## Proximity partners of KRas G12D in mouse Kras/Trp53 R172H pancreatic cancer organoids (BioID)

Mouse pancreatic ductal adenocarcinoma organoids carrying oncogenic Kras G12D and a gain-of-function Trp53 R172H allele were made to express, on doxycycline, either a KRas G12D–biotin ligase (BioID) fusion or the biotin ligase alone. After biotin was added to the medium, proteins biotinylated near the ligase were captured on streptavidin beads and measured by label-free mass spectrometry. Proteins enriched with the KRas fusion over ligase alone are candidates that sit close to mutant KRas in the cell, not necessarily direct binders. The mouse samples were identified against human protein sequences, so names follow the human orthologues.

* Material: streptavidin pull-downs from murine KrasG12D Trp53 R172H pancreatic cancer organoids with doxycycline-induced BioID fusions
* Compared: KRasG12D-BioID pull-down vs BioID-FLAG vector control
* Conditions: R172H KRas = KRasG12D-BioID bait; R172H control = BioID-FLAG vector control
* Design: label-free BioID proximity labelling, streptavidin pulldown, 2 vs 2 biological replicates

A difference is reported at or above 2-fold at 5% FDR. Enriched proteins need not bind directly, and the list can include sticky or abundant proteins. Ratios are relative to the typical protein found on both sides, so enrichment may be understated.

Of 477 proteins tested, 57 were enriched.

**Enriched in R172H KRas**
* TJP1 [Q07157]  600-fold, 2/2 agree, q=0.0003
* KRAS [P01116]  430-fold, 2/2 agree, q=0.0002
* AFDN [P55196]  400-fold, 2/2 agree, q=3e-05
* PTPN13 [Q12923]  260-fold, 2/2 agree, q=0.0002
* AHNAK [Q09666]  110-fold, 2/2 agree, q=3e-05
* PLEC [Q15149]  54-fold, 2/2 agree, q=0.0003
* PLCH1 [Q4KWH8]  12-fold, 2/2 agree, q=0.002
* RAF1 [P04049]  8.3-fold, 2/2 agree, q=0.02
* MINK1/MAP4K4/TNIK [Q8N4C8]  8-fold, 2/2 agree, q=0.006
* CTNND1 [O60716]  6.4-fold, 2/2 agree, q=0.0002
* JUP [P14923]  4.8-fold, 2/2 agree, q=0.003
* MTOR [P42345]  4.8-fold, 2/2 agree, q=0.03
* EPB41L4B [Q9H329]  4.2-fold, 2/2 agree, q=0.006
* EPB41L5 [Q9HCM4]  3.8-fold, 2/2 agree, q=0.01
* NIBAN2 [Q96TA1]  3.2-fold, 2/2 agree, q=0.004
* ANXA2/ANXA2P2 [P07355]  2.8-fold, 2/2 agree, q=0.004
* CTTN [Q14247]  2.6-fold, 2/2 agree, q=0.03
* RPS27A/UBA52/UBB/… [P62979]  2.1-fold, 2/2 agree, q=0.006

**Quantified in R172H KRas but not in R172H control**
* ITGB1 [P05556]  2/2 replicates
* RRBP1 [Q9P2E9]  2/2 replicates
* RICTOR [Q6R327]  2/2 replicates
* ZNF185 [O15231]  2/2 replicates
* ARHGEF16 [Q5VV41]  2/2 replicates
* SLC4A7 [Q9Y6M7]  2/2 replicates
* EPB41L2 [O43491]  2/2 replicates
* ERBIN [Q96RT1]  2/2 replicates
* NACA [E9PAV3]  2/2 replicates
* PLEKHG3 [A1L390]  2/2 replicates
* RALA/RALB [P11233]  2/2 replicates
* PEAK1 [Q9H792]  2/2 replicates
* MAPKAP1 [Q9BPZ7]  2/2 replicates
* CXADR [P78310]  2/2 replicates
* ITGA6 [P23229]  2/2 replicates
* SPTAN1 [Q13813]  2/2 replicates
* PHACTR4 [Q8IZ21]  2/2 replicates
* RAB27B/RAB27A [O00194]  2/2 replicates
* TJP2 [Q9UDY2]  2/2 replicates
* MARK2 [Q7KZI7]  2/2 replicates
* EPHA2 [P29317]  2/2 replicates
* PCDH1 [Q08174]  2/2 replicates
* KIAA1217 [Q5T5P2]  2/2 replicates
* DVL1/DVL1P1 [O14640]  2/2 replicates
* CAPZB [P47756]  2/2 replicates
* NHSL3 [Q9P206]  2/2 replicates
* EGFR [P00533]  2/2 replicates
* BRAF [P15056]  2/2 replicates
* ATP2B1/ATP2B4 [P20020]  2/2 replicates
* TXNL1 [O43396]  2/2 replicates
* PTPN3 [P26045]  2/2 replicates
* SLK [Q9H2G2]  2/2 replicates
* SLC3A2 [P08195]  2/2 replicates
* SPRED2 [Q7Z698]  2/2 replicates
* SLC12A2 [P55011]  2/2 replicates
* EPHB2 [P29323]  2/2 replicates
* YKT6 [O15498]  2/2 replicates
* PPFIBP1 [Q86W92]  2/2 replicates
* PPL [O60437]  2/2 replicates

The strong KRAS enrichment mostly reflects the bait itself. Around it sit the Ras effectors RAF1 and Ral (RALA/RALB), the mTORC2 components RICTOR and MAPKAP1, integrin beta-1, and many cell junction and membrane scaffold proteins such as TJP1, afadin, catenin delta-1, plakoglobin and band 4.1-like proteins, consistent with KRas anchored at the plasma membrane. Proximity labelling marks neighbours within a short range, so enrichment does not prove a direct interaction.